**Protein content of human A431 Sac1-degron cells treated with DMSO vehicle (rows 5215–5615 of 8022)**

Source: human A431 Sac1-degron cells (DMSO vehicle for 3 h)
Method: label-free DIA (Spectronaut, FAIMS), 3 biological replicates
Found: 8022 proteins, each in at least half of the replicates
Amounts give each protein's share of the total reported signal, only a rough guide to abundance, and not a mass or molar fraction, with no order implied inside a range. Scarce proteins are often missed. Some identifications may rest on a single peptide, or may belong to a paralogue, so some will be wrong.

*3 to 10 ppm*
Gene name	Name
ABCB8	Mitochondrial potassium channel ATP-binding subunit
ABHD17B	Alpha/beta hydrolase domain-containing protein 17B
ABHD5	1-acylglycerol-3-phosphate O-acyltransferase ABHD5
ABR	Active breakpoint cluster region-related protein
ABRAXAS2	BRISC complex subunit Abraxas 2
ACBD6	Acyl-CoA-binding domain-containing protein 6
ACOT11	Acyl-coenzyme A thioesterase 11
ACP6	Lysophosphatidic acid phosphatase type 6
ACTR6	Actin-related protein 6
ADCK5	Uncharacterized aarF domain-containing protein kinase 5
ADGRG1	Adhesion G-protein coupled receptor G1
ADNP2	Activity-dependent neuroprotector homeobox protein 2
AGAP1	Arf-GAP with GTPase, ANK repeat and PH domain-containing protein 1
AGAP3	Arf-GAP with GTPase, ANK repeat and PH domain-containing protein 3
AHDC1	Transcription factor Gibbin
ALDH3B1	Aldehyde dehydrogenase family 3 member B1
ALDH5A1	Succinate-semialdehyde dehydrogenase, mitochondrial
ALG11	GDP-Man:Man(3)GlcNAc(2)-PP-Dol alpha-1,2-mannosyltransferase
ALOX12	Polyunsaturated fatty acid lipoxygenase ALOX12
ALPP	Alkaline phosphatase, placental type
AMIGO2	Amphoterin-induced protein 2
ANGEL1	Protein angel homolog 1
ANKMY2	Ankyrin repeat and MYND domain-containing protein 2
ANKRD13B	Ankyrin repeat domain-containing protein 13B
ANKRD52	Serine/threonine-protein phosphatase 6 regulatory ankyrin repeat subunit C
AOC1	Diamine oxidase [copper-containing]
ARFGAP3	ADP-ribosylation factor GTPase-activating protein 3
ARHGAP27	Rho GTPase-activating protein 27
ARL14EP	ARL14 effector protein
ARPIN	Arpin
ATP6V1D	V-type proton ATPase subunit D
ATXN1L	Ataxin-1-like
AVEN	Cell death regulator Aven
B4GALT3	Beta-1,4-galactosyltransferase 3
B9D2	B9 domain-containing protein 2
BANP	Protein BANP
BAX	Apoptosis regulator BAX
BLOC1S3	Biogenesis of lysosome-related organelles complex 1 subunit 3
BLOC1S4	Biogenesis of lysosome-related organelles complex 1 subunit 4
BNIP2	BCL2/adenovirus E1B 19 kDa protein-interacting protein 2
BPHL	Serine hydrolase BPHL
BRD9	Bromodomain-containing protein 9
BRWD3	Bromodomain and WD repeat-containing protein 3
CABIN1	Calcineurin-binding protein cabin-1
CAMSAP3	Calmodulin-regulated spectrin-associated protein 3
CARMIL1	F-actin-uncapping protein LRRC16A
CBX4	E3 SUMO-protein ligase CBX4
CC2D1B	Coiled-coil and C2 domain-containing protein 1B
CCDC120	Coiled-coil domain-containing protein 120
CCDC14	Coiled-coil domain-containing protein 14
CCDC15	Coiled-coil domain-containing protein 15
CCL20	C-C motif chemokine 20
CD2BP2	CD2 antigen cytoplasmic tail-binding protein 2
CDKAL1	Threonylcarbamoyladenosine tRNA methylthiotransferase
CDKN2AIP	CDKN2A-interacting protein
CELSR1	Cadherin EGF LAG seven-pass G-type receptor 1
CEP170B	Centrosomal protein of 170 kDa protein B
CEP350	Centrosome-associated protein 350
CEP83	Centrosomal protein of 83 kDa
CFAP45	Cilia- and flagella-associated protein 45
CFAP57	Cilia- and flagella-associated protein 57
CHD1L	Chromodomain-helicase-DNA-binding protein 1-like
CHTOP	Chromatin target of PRMT1 protein
CHURC1	Protein Churchill
CIB1	Calcium and integrin-binding protein 1
CLASRP	CLK4-associating serine/arginine rich protein
CLK2	Dual specificity protein kinase CLK2
CLN6	Ceroid-lipofuscinosis neuronal protein 6
CLSPN	Claspin
CMBL	Carboxymethylenebutenolidase homolog
CNNM2	Metal transporter CNNM2
CNPY4	Protein canopy homolog 4
COA5	Cytochrome c oxidase assembly factor 5
COG3	Conserved oligomeric Golgi complex subunit 3
COL24A1	Collagen alpha-1(XXIV) chain
COL6A2	Collagen alpha-2(VI) chain
COMMD1	COMM domain-containing protein 1
COPRS	Coordinator of PRMT5 and differentiation stimulator
COX10	Protoheme IX farnesyltransferase, mitochondrial
CPNE2	Copine-2
CRIM1	Cysteine-rich motor neuron 1 protein
CRIP2	Cysteine-rich protein 2
CRTC1	CREB-regulated transcription coactivator 1
CSF1	Macrophage colony-stimulating factor 1
CSNK1D	Casein kinase I isoform delta
CTU1	Cytoplasmic tRNA 2-thiolation protein 1
CWF19L2	CWF19-like protein 2
DCAF4	DDB1- and CUL4-associated factor 4
DCAF6	DDB1- and CUL4-associated factor 6
DENND10P1/DENND10	Putative DENN domain-containing protein 10 B
DENND4A	C-myc promoter-binding protein
DESI1	Desumoylating isopeptidase 1
DGKA	Diacylglycerol kinase alpha
DHX34	Probable ATP-dependent RNA helicase DHX34
DICER1	Endoribonuclease Dicer
DIP2A	Disco-interacting protein 2 homolog A
DNAJB6	DnaJ homolog subfamily B member 6
DNAJC1	DnaJ homolog subfamily C member 1
DNAJC16	DnaJ homolog subfamily C member 16
DNM3	Dynamin-3
DPCD	Protein DPCD
DPH3	Diphthamide biosynthesis protein 3
DSC3	Desmocollin-3
DSG3	Desmoglein-3
EIF2AK4	eIF-2-alpha kinase GCN2
EIF4A1	Eukaryotic initiation factor 4A-I
ELP3	Elongator complex protein 3
EMC3	ER membrane protein complex subunit 3
EMSY	BRCA2-interacting transcriptional repressor EMSY
ENDOD1	Endonuclease domain-containing 1 protein
EPB41L5	Band 4.1-like protein 5
EPHX2	Bifunctional epoxide hydrolase 2
ERCC5	DNA excision repair protein ERCC-5
ERCC6	DNA excision repair protein ERCC-6
EREG	Proepiregulin
ERF	ETS domain-containing transcription factor ERF
EXOG	Nuclease EXOG, mitochondrial
F8A1	40-kDa huntingtin-associated protein
FAIM	Fas apoptotic inhibitory molecule 1
FAM120B	Constitutive coactivator of peroxisome proliferator-activated receptor gamma
FAM193A	Protein FAM193A
FBRS	Probable fibrosin-1
FBXW11	F-box/WD repeat-containing protein 11
FIGNL1	Fidgetin-like protein 1
FLVCR1	Choline/ethanolamine transporter FLVCR1
FNTB	Protein farnesyltransferase subunit beta
FOSB	Protein FosB
FOSL2	Fos-related antigen 2
FOXJ3	Forkhead box protein J3
FTSJ1	tRNA (cytidine(32)/guanosine(34)-2'-O)-methyltransferase
G2E3	G2/M phase-specific E3 ubiquitin-protein ligase
GAN	Gigaxonin
GJA1	Gap junction alpha-1 protein
GLMN	Glomulin
GMNN	Geminin
GMPPA	Mannose-1-phosphate guanylyltransferase regulatory subunit alpha
GNPNAT1	Glucosamine 6-phosphate N-acetyltransferase
GNPTAB	N-acetylglucosamine-1-phosphotransferase subunits alpha/beta
GORASP1	Golgi reassembly-stacking protein 1
GPN3	GPN-loop GTPase 3
GPR107	Protein GPR107
GPRIN1	G protein-regulated inducer of neurite outgrowth 1
GSDME	Gasdermin-E
GTSE1	G2 and S phase-expressed protein 1
H3-7	Histone H3-7
HAUS7	HAUS augmin-like complex subunit 7
HAUS8	HAUS augmin-like complex subunit 8
HERC2	E3 ubiquitin-protein ligase HERC2
HERC5	E3 ISG15--protein ligase HERC5
HIGD2A	HIG1 domain family member 2A, mitochondrial
HMGN1	Non-histone chromosomal protein HMG-14
HMGN4	High mobility group nucleosome-binding domain-containing protein 4
HMGXB4	HMG domain-containing protein 4
HOOK2	Protein Hook homolog 2
HPF1	Histone PARylation factor 1
HTD2	Hydroxyacyl-thioester dehydratase type 2, mitochondrial
HTT	Huntingtin
ID1	DNA-binding protein inhibitor ID-1
IGF1R	Insulin-like growth factor 1 receptor
IL17RA	Interleukin-17 receptor A
IL1RAP	Interleukin-1 receptor accessory protein
INTS15	Integrator complex subunit 15
IPO11	Importin-11
IQCD	Dynein regulatory complex protein 10
ISCA1	Iron-sulfur cluster assembly 1 homolog, mitochondrial
ITM2B	Integral membrane protein 2B
ITPRIP	Inositol 1,4,5-trisphosphate receptor-interacting protein
JAK1	Tyrosine-protein kinase JAK1
JCAD	Junctional cadherin 5-associated protein
KCMF1	E3 ubiquitin-protein ligase KCMF1
KCTD3	BTB/POZ domain-containing protein KCTD3
KDM2B	Lysine-specific demethylase 2B
KDM3A	Lysine-specific demethylase 3A
KDM4A	Lysine-specific demethylase 4A
KHDC4	KH homology domain-containing protein 4
KIDINS220	Kinase D-interacting substrate of 220 kDa
KIF13B	Kinesin-like protein KIF13B
KIF1C	Kinesin-like protein KIF1C
KIF21A	Kinesin-like protein KIF21A
KLHDC3	Kelch domain-containing protein 3
KMT2A	Histone-lysine N-methyltransferase 2A
KMT2D	Histone-lysine N-methyltransferase 2D
KNL1	Outer kinetochore KNL1 complex subunit KNL1
KRTCAP3	Keratinocyte-associated protein 3
LAMB2	Laminin subunit beta-2
LARP6	La-related protein 6
LHFPL2	LHFPL tetraspan subfamily member 2 protein
LIMD1	LIM domain-containing protein 1
LRRC41	Leucine-rich repeat-containing protein 41
LZTS2	Leucine zipper putative tumor suppressor 2
MAGEB5	Melanoma-associated antigen B5
MAGED2	Melanoma-associated antigen D2
MAN2B2	Epididymis-specific alpha-mannosidase
MBIP	MAP3K12-binding inhibitory protein 1
MBP	Myelin basic protein
MCRS1	Microspherule protein 1
MED25	Mediator of RNA polymerase II transcription subunit 25
MEI4	Meiosis-specific protein MEI4
METTL14	N(6)-adenosine-methyltransferase non-catalytic subunit METTL14
METTL15	12S rRNA N(4)-cytidine methyltransferase METTL15
MFSD4B	Sodium-dependent glucose transporter 1
MICA	MHC class I polypeptide-related sequence A
MICAL3	[F-actin]-monooxygenase MICAL3
MICOS10	MICOS complex subunit MIC10
MIGA1	Mitoguardin 1
MINK1	Misshapen-like kinase 1
MIS12	Protein MIS12 homolog
MLF1	Myeloid leukemia factor 1
MMAA	Methylmalonic aciduria type A protein, mitochondrial
MMADHC	Cobalamin trafficking protein CblD
MMP15	Matrix metalloproteinase-15
MPZL2	Myelin protein zero-like protein 2
MRGBP	MRG/MORF4L-binding protein
MRM1	rRNA methyltransferase 1, mitochondrial
MRPL35	Large ribosomal subunit protein bL35m
MRPL42	Large ribosomal subunit protein mL42
MRS2	Magnesium transporter MRS2 homolog, mitochondrial
MSH3	DNA mismatch repair protein Msh3
MT-ND5	NADH-ubiquinone oxidoreductase chain 5
MTARC2	Mitochondrial amidoxime reducing component 2
MTBP	Mdm2-binding protein
MTF2	Metal-response element-binding transcription factor 2
MTFMT	Methionyl-tRNA formyltransferase, mitochondrial
MVD	Diphosphomevalonate decarboxylase
MXRA5	Matrix-remodeling-associated protein 5
MYCBP2	E3 ubiquitin-protein ligase MYCBP2
NAA30	N-alpha-acetyltransferase 30
NAA35	N-alpha-acetyltransferase 35, NatC auxiliary subunit
NANP	N-acylneuraminate-9-phosphatase
NAXD	ATP-dependent (S)-NAD(P)H-hydrate dehydratase
NCOA2	Nuclear receptor coactivator 2
NCOA3	Nuclear receptor coactivator 3
NCOA4	Nuclear receptor coactivator 4
NEDD4	E3 ubiquitin-protein ligase NEDD4
NEMP1	Nuclear envelope integral membrane protein 1
NFIA	Nuclear factor 1 A-type
NFKB2	Nuclear factor NF-kappa-B p100 subunit
NIN	Ninein
NISCH	Nischarin
NKIRAS2	NF-kappa-B inhibitor-interacting Ras-like protein 2
NLRP7	NACHT, LRR and PYD domains-containing protein 7
NOL3	Nucleolar protein 3
NT5C	5'(3')-deoxyribonucleotidase, cytosolic type
NTMT1	N-terminal Xaa-Pro-Lys N-methyltransferase 1
NUDT4	Diphosphoinositol polyphosphate phosphohydrolase 2
NUDT8	Mitochondrial coenzyme A diphosphatase NUDT8
NUS1	Dehydrodolichyl diphosphate synthase complex subunit NUS1
NUSAP1	Nucleolar and spindle-associated protein 1
OARD1	ADP-ribose glycohydrolase OARD1
OIP5	Protein Mis18-beta
OMA1	Metalloendopeptidase OMA1, mitochondrial
OSBPL1A	Oxysterol-binding protein-related protein 1
OTUD7B	OTU domain-containing protein 7B
OTULIN	Ubiquitin thioesterase otulin
OXLD1	Oxidoreductase-like domain-containing protein 1
PACC1	Proton-activated chloride channel
PANX1	Pannexin-1
PARP4	Protein mono-ADP-ribosyltransferase PARP4
PBLD	Phenazine biosynthesis-like domain-containing protein
PBX2	Pre-B-cell leukemia transcription factor 2
PCDH7	Protocadherin-7
PCGF2	Polycomb group RING finger protein 2
PCGF6	Polycomb group RING finger protein 6
PDE4DIP	Myomegalin
PDE8A	High affinity cAMP-specific and IBMX-insensitive 3',5'-cyclic phosphodiesterase 8A
PET100	Protein PET100 homolog, mitochondrial
PEX13	Peroxisomal membrane protein PEX13
PEX5	Peroxisomal targeting signal 1 receptor
PHACTR4	Phosphatase and actin regulator 4
PHF20L1	PHD finger protein 20-like protein 1
PHF24	PHD finger protein 24
PIK3C3	Phosphatidylinositol 3-kinase catalytic subunit type 3
PITPNA	Phosphatidylinositol transfer protein alpha isoform
PLAUR	Urokinase plasminogen activator surface receptor
PLPP1	Phospholipid phosphatase 1
PLPP3	Phospholipid phosphatase 3
PMVK	Phosphomevalonate kinase
POLG	DNA polymerase subunit gamma-1
POLG2	DNA polymerase subunit gamma-2
PPARG	Peroxisome proliferator-activated receptor gamma
PPIAL4C	Peptidyl-prolyl cis-trans isomerase A-like 4C
PREB	Guanine nucleotide-exchange factor SEC12
PRELID3B	PRELI domain containing protein 3B
PRICKLE3	Prickle planar cell polarity protein 3
PRMT6	Protein arginine N-methyltransferase 6
PROSER1	Proline and serine-rich protein 1
PTMS	Parathymosin
PTPN9	Tyrosine-protein phosphatase non-receptor type 9
PTPRA	Receptor-type tyrosine-protein phosphatase alpha
RAB29	Ras-related protein Rab-7L1
RABEPK	Rab9 effector protein with kelch motifs
RAD51C	DNA repair protein RAD51 homolog 3
RBBP9	Serine hydrolase RBBP9
RBM15B	Putative RNA-binding protein 15B
RBMS1	RNA-binding motif, single-stranded-interacting protein 1
RELB	Transcription factor RelB
RERE	Arginine-glutamic acid dipeptide repeats protein
RFK	Riboflavin kinase
RGPD5	RANBP2-like and GRIP domain-containing protein 5/6
RHOBTB3	Rho-related BTB domain-containing protein 3
RNASEH1	Ribonuclease H1
RNF138	E3 ubiquitin-protein ligase RNF138
RPL26L1	Ribosomal protein uL24-like
SAC3D1	SAC3 domain-containing protein 1
SAMD4B	Protein Smaug homolog 2
SBNO1	Protein strawberry notch homolog 1
SCCPDH	Saccharopine dehydrogenase-like oxidoreductase
SCEL	Sciellin
SERPINB7	Serpin B7
SFMBT1	Scm-like with four MBT domains protein 1
SH3BGRL2	SH3 domain-binding glutamic acid-rich-like protein 2
SHC1	SHC-transforming protein 1
SIAE	Sialate O-acetylesterase
SIGIRR	Single Ig IL-1-related receptor
SIRT5	NAD-dependent protein deacylase sirtuin-5, mitochondrial
SLC11A2	Natural resistance-associated macrophage protein 2
SLC1A4	Neutral amino acid transporter A
SLC22A23	Solute carrier family 22 member 23
SLC25A19	Mitochondrial thiamine pyrophosphate carrier
SLC25A40	Mitochondrial glutathione transporter SLC25A40
SLC25A46	Mitochondrial outer membrane protein SLC25A46
SLC49A4	Solute carrier family 49 member 4
SLC9A6	Sodium/hydrogen exchanger 6
SLC9A7	Sodium/hydrogen exchanger 7
SLCO1B7/SLCO1B3/SLCO1B1	Putative solute carrier organic anion transporter family member 1B7
SLCO4A1	Solute carrier organic anion transporter family member 4A1
SMAP	Small acidic protein
SMARCD1	SWI/SNF-related matrix-associated actin-dependent regulator of chromatin subfamily D member 1
SMIM20	Small integral membrane protein 20
SMIM7	Small integral membrane protein 7
SMYD2	N-lysine methyltransferase SMYD2
SNAPC5	snRNA-activating protein complex subunit 5
SNAPIN	SNARE-associated protein Snapin
SNX15	Sorting nexin-15
SOX15	Transcription factor SOX-15
SP2	Transcription factor Sp2
SRA1	Steroid receptor RNA activator 1
SSH3	Protein phosphatase Slingshot homolog 3
STX10	Syntaxin-10
SUPT7L	STAGA complex 65 subunit gamma
TAF5L	TAF5-like RNA polymerase II p300/CBP-associated factor-associated factor 65 kDa subunit 5L
TAF8	Transcription initiation factor TFIID subunit 8
TAF9B	Transcription initiation factor TFIID subunit 9B
TAGLN	Transgelin
TARBP2	RISC-loading complex subunit TARBP2
TBC1D10A	TBC1 domain family member 10A
TBC1D4	TBC1 domain family member 4
TBC1D9B	TBC1 domain family member 9B
TCEAL4	Transcription elongation factor A protein-like 4
TCIRG1	V-type proton ATPase 116 kDa subunit a 3
TCTN3	Tectonic-3
TERF2	Telomeric repeat-binding factor 2
THG1L	Probable tRNA(His) guanylyltransferase
THRA	Thyroid hormone receptor alpha
TM7SF3	Transmembrane 7 superfamily member 3
TMED1	Transmembrane emp24 domain-containing protein 1
TMEM115	Transmembrane protein 115
TMEM147	BOS complex subunit TMEM147
TMEM41B	Transmembrane protein 41B
TMEM59	Transmembrane protein 59
TMEM63B	Mechanosensitive cation channel TMEM63B
TMEM68	DGAT1/2-independent enzyme synthesizing storage lipids
TMEM9B	Transmembrane protein 9B
TNC	Tenascin
TOM1L2	TOM1-like protein 2
TOMM22	Mitochondrial import receptor subunit TOM22 homolog
TP53RK	EKC/KEOPS complex subunit TP53RK
TPD52L1	Tumor protein D53
TRAPPC1	Trafficking protein particle complex subunit 1
TRAPPC10	Trafficking protein particle complex subunit 10
TRIM41	E3 ubiquitin-protein ligase TRIM41
TRIO	Triple functional domain protein
TRMT11	tRNA (guanine(10)-N(2))-methyltransferase TRMT11
TRMT5	tRNA (guanine(37)-N(1))-methyltransferase
TRMT61B	tRNA (adenine(58)-N(1))-methyltransferase, mitochondrial
TUBGCP4	Gamma-tubulin complex component 4
TXNL4B	Thioredoxin-like protein 4B
TYMP	Thymidine phosphorylase
UBE2V2	Ubiquitin-conjugating enzyme E2 variant 2
UBE3C	Ubiquitin-protein ligase E3C
UBL7	Ubiquitin-like protein 7
UBR7	Putative E3 ubiquitin-protein ligase UBR7
UGT1A6	UDP-glucuronosyltransferase 1A6
UNC13D	Protein unc-13 homolog D
USP11	Ubiquitin carboxyl-terminal hydrolase 11
VARS2	Valine--tRNA ligase, mitochondrial
VCF1	Protein VCF1
VMA12	Vacuolar ATPase assembly protein VMA12
VPS52	Vacuolar protein sorting-associated protein 52 homolog
WASHC4	WASH complex subunit 4
XIAP	E3 ubiquitin-protein ligase XIAP
XYLB	Xylulose kinase
ZBED5	Zinc finger BED domain-containing protein 5
ZBTB7B	Zinc finger and BTB domain-containing protein 7B
ZC3HC1	Zinc finger C3HC-type protein 1
ZHX2	Zinc fingers and homeoboxes protein 2
ZNF629	Zinc finger protein 629
ZNF830	Zinc finger protein 830
ZNFX1	NFX1-type zinc finger-containing protein 1
ZSCAN10	Zinc finger and SCAN domain-containing protein 10
ZWILCH	Protein zwilch homolog